F-box only protein 25 (FBXO25), Homo sapiens

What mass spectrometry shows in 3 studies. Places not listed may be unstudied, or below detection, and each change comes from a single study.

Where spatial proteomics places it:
- nucleus [NCI-H2009 cells]

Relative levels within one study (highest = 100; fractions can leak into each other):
- MOLT-3 cells 100, MOLT-13 cells 52, MOLT-4 cells 38, A3 cells 35, down to NALM-6 cells 9

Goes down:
- gefitinib (48 h) vs untreated, both with control siRNA — human A431 epidermoid carcinoma cells — 1.3-fold (n=3)